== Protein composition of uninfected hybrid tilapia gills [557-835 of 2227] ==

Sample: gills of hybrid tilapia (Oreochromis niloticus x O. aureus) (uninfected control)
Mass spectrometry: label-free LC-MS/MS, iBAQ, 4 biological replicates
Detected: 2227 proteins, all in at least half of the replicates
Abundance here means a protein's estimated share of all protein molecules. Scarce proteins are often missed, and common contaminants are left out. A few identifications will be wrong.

pepd – peptidase D — 180 ppm
cct7 – Oreochromis niloticus — 180 ppm
ube2d2 – ubiquitin-conjugat — 180 ppm
zgc:114188 – ribosomal pro — 180 ppm
hibadhb – 3-hydroxyisobuty — 180 ppm
rpl17 – ribosomal protein L — 180 ppm
rpl10 – ribosomal protein — 180 ppm
ppm1a – protein phosphatas — 180 ppm
ada – adenosine deaminase — 180 ppm
sqor – sulfide quinone oxi — 180 ppm
RAB8A – RAB8A, member RAS — 180 ppm
rpl22l1 – 60S ribosomal prote — 180 ppm
eif3f – eukaryotic transl — 180 ppm
mapk3 – mitogen-activated p — 170 ppm
anp32a – acidic nuclear ph — 170 ppm
psmc2 – proteasome 26S sub — 170 ppm
RTN4 – reticulon-1-A — 170 ppm
NID1 – nidogen 1 — 170 ppm
ENSONIP00000044081.1 – rho-related GTP-binding protein Rho — 170 ppm
fhl1a – four and a half LIM — 170 ppm
psmc5 – proteasome 26S sub — 170 ppm
nsfl1c – NSFL1 cofactor — 170 ppm
napab – N-ethylmaleimide-s — 170 ppm
ENSONIP00000025887.1 – rho-related GTP-binding protein RhoG — 170 ppm
igf2bp3 – insulin like gro — 170 ppm
comtd1 – catechol-O-methy — 170 ppm
hspa9 – heat shock protein f — 170 ppm
ak2 – adenylate kinase 2 — 170 ppm
sptan1 – spectrin alpha, non- — 170 ppm
apoa4a – apolipoprotein A — 170 ppm
otos – otospiralin — 170 ppm
psmb3 – proteasome 20S subu — 170 ppm
dad1 – defender against cel — 170 ppm
ENSONIP00000074279.1 — 170 ppm
mybpc2b – myosin-binding pr — 170 ppm
BTF3L4 – transcription fa — 170 ppm
echdc2 – enoyl CoA hydrat — 170 ppm
cct6a – chaperonin contai — 160 ppm
esd – esterase D — 160 ppm
mybpc1 – myosin binding p — 160 ppm
fam162a – family with sequ — 160 ppm
mpst – thiosulfate sulfurt — 160 ppm
dlat – dihydrolipoamide S — 160 ppm
nop10 – NOP10 ribonucleopr — 160 ppm
gfpt1 – glutamine--fructos — 160 ppm
dnase1l4.2 – deoxyribonucleas — 160 ppm
rhbg – Rh family, B glycop — 160 ppm
hnrnpm – heterogeneous nu — 160 ppm
ENSONIP00000044288.1 – keratin, type I cytoskeletal 18 — 160 ppm
aars1 – alanyl-tRNA synthetas — 160 ppm
eif2s1b – eukaryotic tran — 160 ppm
actr1b – beta-centractin — 160 ppm
pdia4 – protein disulfide — 160 ppm
copg2 – coatomer protein c — 160 ppm
hsd17b12a – hydroxysteroid — 160 ppm
erlin1 – erlin-1 — 150 ppm
scp2b – non-specific lipi — 150 ppm
cd63 – CD63 molecule — 150 ppm
gsna – gelsolin — 150 ppm
ENSONIP00000069048.1 – charged multivesicular body protein 4 — 150 ppm
sfxn3 – sideroflexin-1 — 150 ppm
plg – plasminogen — 150 ppm
cltb – clathrin light chain — 150 ppm
mgst1.2 – microsomal glutathi — 150 ppm
rplp2 – ribosomal protein, l — 150 ppm
matn1 – matrilin 1 — 150 ppm
snap23.1 – synaptosome as — 150 ppm
TNNT3 – troponin T, fast skel — 150 ppm
hnrnpk – heterogeneous nuc — 150 ppm
ENSONIP00000076180.1 — 150 ppm
eno1b – enolase 1b, (alpha) — 150 ppm
ndufa7 – NADH:ubiquinone o — 150 ppm
septin2 – septin-2B — 150 ppm
VASP – vasodilator stimul — 150 ppm
si:ch211-107o10.3 – retino — 150 ppm
ENSONIP00000041260.1 – tubulin alpha chain-like — 140 ppm
gstt1b – glutathione S-transf — 140 ppm
srsf4 – serine/arginine-r — 140 ppm
urod – uroporphyrinogen deca — 140 ppm
ENSONIP00000049272.1 – ras-related protein rab7 — 140 ppm
MFAP4 – microfibril-associated — 140 ppm
lamtor5 – late endosomal/l — 140 ppm
ndufs5 – NADH:ubiquinone — 140 ppm
dynll1 – dynein light cha — 140 ppm
arpc1b – actin related prot — 140 ppm
ENSONIP00000073541.1 — 140 ppm
dcn – Oreochromis niloticu — 140 ppm
psma2a – proteasome 20S su — 140 ppm
ENSONIP00000062490.1 – eukaryotic translation initiation f — 140 ppm
snx3 – sorting nexin 3 — 140 ppm
ENSONIP00000066366.1 – pre-mRNA processing factor 19 — 140 ppm
ANP32E – acidic (leucine- — 140 ppm
ndufs1 – NADH:ubiquinone — 140 ppm
dars1 – aspartyl-tRNA synt — 140 ppm
epyc – epiphycan — 140 ppm
psmb2 – proteasome 20S su — 140 ppm
acat1 – acetyl-CoA acetyltr — 130 ppm
ENSONIP00000000818.2 – complement C5 — 130 ppm
ENSONIP00000066703.1 – uncharacterized LOC100699110 — 130 ppm
ptpn6 – protein tyrosine — 130 ppm
tardbpb – TAR DNA-binding — 130 ppm
iars1 – isoleucyl-tRNA syn — 130 ppm
VAMP3 – vesicle associated — 130 ppm
cox7a2l – cytochrome c oxid — 130 ppm
rps17 – ribosomal protein — 130 ppm
clic2 – chloride intracell — 130 ppm
park7 – Parkinsonism associ — 130 ppm
fkbp2 – FKBP prolyl isome — 130 ppm
prdx1 – peroxiredoxin-1 — 130 ppm
etfb – electron transfer f — 130 ppm
pkmb – pyruvate kinase M1/2 — 130 ppm
ppp3ccb – serine/threonine- — 130 ppm
ola1 – obg-like ATPase 1 — 130 ppm
aspn – Oreochromis nilotic — 130 ppm
canx – calnexin — 130 ppm
eif3i – eukaryotic transl — 130 ppm
hnrnph1 – heterogeneous nuc — 130 ppm
aifm1 – apoptosis inducing f — 130 ppm
atp6v1e1b – ATPase H+ tran — 130 ppm
COL6A3 – collagen type VI al — 130 ppm
ENSONIP00000075548.1 – serine/threonine-protein phosphatase P — 130 ppm
ENSONIP00000078223.1 – carcinoembryonic antigen-related cell — 120 ppm
slc25a12 – calcium-bindin — 120 ppm
ckmt2a – creatine kinase S — 120 ppm
HAPLN1 – hyaluronan and prot — 120 ppm
serping1 – Oreochromis nil — 120 ppm
nono – non-POU domain con — 120 ppm
PURB – purine rich element b — 120 ppm
zgc:101765 – glyoxal reduct — 120 ppm
ENSONIP00000016242.2 – thioredoxin — 120 ppm
PHB2 – prohibitin-2 — 120 ppm
fam49ba – family with sequ — 120 ppm
taf15 – RNA-binding prote — 120 ppm
ndufs8a – NADH:ubiquinone ox — 120 ppm
timm13 – translocase of in — 120 ppm
CREB1 – cyclic AMP-respons — 120 ppm
echs1 – enoyl CoA hydratas — 120 ppm
anxa13l – annexin A13 — 120 ppm
septin6 – septin 6 — 120 ppm
srsf1a – serine and argini — 120 ppm
nap1l1 – nucleosome assemb — 120 ppm
rtn3 – reticulon 3 — 120 ppm
csrp1a – cysteine and gly — 120 ppm
psmc3 – proteasome 26S subu — 120 ppm
pfkma – ATP-dependent 6-p — 120 ppm
ENSONIP00000004807.1 – caspase-1-A — 120 ppm
akr1a1b – aldo-keto reduct — 120 ppm
vps29 – VPS29 retromer compl — 120 ppm
G6PD – glucose-6-phosphat — 120 ppm
npepps – aminopeptidase puro — 120 ppm
magoh – mago homolog, exo — 120 ppm
aldh1a2 – Oreochromis nilot — 120 ppm
idh1 – isocitrate dehydro — 110 ppm
pter – phosphotriesterase — 110 ppm
tmx1 – thioredoxin relate — 110 ppm
cyc1 – cytochrome c1, heme — 110 ppm
ndufs3 – NADH:ubiquinone oxid — 110 ppm
ywhae2 – 14-3-3 protein ep — 110 ppm
ctsba – cathepsin Ba — 110 ppm
dctn2 – dynactin subunit 2 — 110 ppm
dpysl2b – dihydropyrimidin — 110 ppm
eif1b – eukaryotic transla — 110 ppm
ENSONIP00000074065.1 — 110 ppm
cct5 – chaperonin containin — 110 ppm
PTGR1 – prostaglandin redu — 110 ppm
snx12 – sorting nexin 12 — 110 ppm
D_TRINITY_DN71983_c0_g1_i1_i1.p1 — 110 ppm
txndc5 – thioredoxin domain — 110 ppm
rps27a – ribosomal protein S2 — 110 ppm
psmd11b – proteasome 26S subu — 110 ppm
GNA13 – guanine nucleotide bi — 110 ppm
ndufa10 – NADH:ubiquinone — 110 ppm
ENSONIP00000002443.2 – lipopolysaccharide-binding protein — 110 ppm
RAB5C – ras-related protein — 110 ppm
kars1 – lysyl-tRNA syntheta — 110 ppm
cavin2b – caveolae associ — 110 ppm
micos13 – mitochondrial c — 110 ppm
csnk2b – casein kinase II — 110 ppm
eif3s10 – eukaryotic tran — 110 ppm
cycsb – cytochrome c-b — 110 ppm
calub – calumenin-B — 110 ppm
qsox1 – quiescin sulfhydry — 110 ppm
psmb1 – proteasome 20S sub — 110 ppm
lamc1 – laminin subunit g — 110 ppm
ruvbl2 – RuvB like AAA ATPa — 110 ppm
CAVIN1 – caveolae associate — 110 ppm
eif3ea – eukaryotic trans — 100 ppm
mat2ab – methionine adeno — 100 ppm
gsr – glutathione-disulfide — 100 ppm
fam167a – family with sequen — 100 ppm
ruvbl1 – RuvB like AAA ATPa — 100 ppm
ctsc – cathepsin C — 100 ppm
ENSONIP00000022720.2 – RAP1B, member of RAS oncogene famil — 100 ppm
ALDH6A1 – methylmalonate-sem — 100 ppm
arl6ip5b – ADP ribosylatio — 100 ppm
PSMA4 – proteasome 20S subu — 100 ppm
qdpra – quinoid dihydropte — 100 ppm
stt3a – STT3 oligosaccharyl — 100 ppm
ENSONIP00000018882.2 — 100 ppm
nop56 – NOP56 ribonucleopro — 100 ppm
postnb – periostin — 100 ppm
zgc:153317 – linkage group — 100 ppm
rras – ras-related protein R- — 100 ppm
ENSONIP00000021119.2 — 99 ppm
ncl – nucleolin — 98 ppm
pef1 – penta-EF-hand domai — 98 ppm
rpl5b – ribosomal protein — 97 ppm
ptbp1a – polypyrimidine t — 97 ppm
ENSONIP00000020577.1 – basement membrane-specific heparan su — 97 ppm
reep5 – receptor accessory pr — 97 ppm
fermt3b – fermitin family — 97 ppm
ciapin1 – cytokine induced a — 97 ppm
leg1.2 – linkage group 15 C — 96 ppm
ENSONIP00000061257.1 – si:dkey-93h22.7 — 96 ppm
tfg – trafficking from ER — 96 ppm
psma6l – proteasome subunit — 96 ppm
COL6A6 – collagen type VI — 96 ppm
tpp1 – tripeptidyl peptida — 96 ppm
cox4i2 – cytochrome c oxi — 96 ppm
ENSONIP00000052355.1 — 96 ppm
ndufb5 – NADH:ubiquinone — 95 ppm
ENSONIP00000043110.1 — 95 ppm
copa – coatomer protein co — 95 ppm
ENSONIP00000029263.1 — 95 ppm
syt10 – synaptotagmin 10 — 95 ppm
HNRNPUL1 – heterogeneous n — 95 ppm
NDUFA13 – NADH:ubiquinone — 95 ppm
trappc3 – trafficking prot — 95 ppm
pafah1b3 – platelet activ — 95 ppm
atp2a1l – sarcoplasmic/endo — 94 ppm
AHNAK – AHNAK nucleoprotei — 94 ppm
psmd13 – proteasome 26S subunit — 94 ppm
cavin2a – caveolae-associate — 94 ppm
hpgd – 15-hydroxyprostagla — 94 ppm
ENSONIP00000075018.1 – protein phosphatase, Mg2+/Mn2+ depend — 94 ppm
ENSONIP00000039798.1 – tetraspanin-5 — 94 ppm
COL2A1 – collagen type II alp — 94 ppm
naca – Nascent polypeptide-associated complex subunit alpha — 93 ppm
ENSONIP00000046303.1 — 93 ppm
sae1 – SUMO1 activating en — 93 ppm
copz1 – coatomer protein — 93 ppm
lypla2 – lysophospholipas — 92 ppm
ENSONIP00000004137.1 – THO complex subunit 4 — 92 ppm
sars1 – seryl-tRNA synthe — 92 ppm
ENSONIP00000002300.1 – endonuclease domain-containing 1 prot — 92 ppm
ENSONIP00000022016.2 — 91 ppm
ENSONIP00000074965.1 – vitelline membrane outer layer protein — 91 ppm
MYH10 – myosin-10 — 91 ppm
nccrp1 – Oreochromis niloti — 91 ppm
ELAVL1 – ELAV-like protei — 91 ppm
sec11a – SEC11 homolog A, — 90 ppm
ENSONIP00000064737.1 — 90 ppm
PCBP2 – poly(rC)-binding pro — 89 ppm
ENSONIP00000062629.1 – ubiquitin C-terminal hydrolase L3 — 89 ppm
ENSONIP00000044431.1 — 89 ppm
ENSONIP00000078773.1 – ependymin — 89 ppm
ENSONIP00000010566.1 – tapasin — 88 ppm
ctss2.1 – cathepsin S — 88 ppm
ENSONIP00000075404.1 – myosin, heavy chain 11b, smooth musc — 88 ppm
scin – scinderin — 88 ppm
ENSONIP00000038048.1 — 88 ppm
cd74a – CD74 molecule, maj — 88 ppm
ENSONIP00000034329.1 – acidic leucine-rich nuclear phosphopr — 88 ppm
cope – coatomer protein co — 87 ppm
fbl – fibrillarin — 87 ppm
plscr3b – phospholipid scr — 87 ppm
snx1a – sorting nexin-1 — 87 ppm
cd81a – CD81 molecule — 87 ppm
bdh2 – 3-hydroxybutyrate de — 86 ppm
nudt5 – nudix (nucleoside — 86 ppm
eif4h – eukaryotic transl — 86 ppm
tbcb – tubulin folding cof — 86 ppm
ENSONIP00000019771.2 — 86 ppm
macroh2a2 – core histone m — 86 ppm
psmc6 – proteasome 26S sub — 86 ppm
cdkn2aipnl – CDKN2A inter — 85 ppm
hspa4b – heat shock protein — 85 ppm
ndufa6 – NADH:ubiquinone ox — 85 ppm
lcat – lecithin-cholesterol — 84 ppm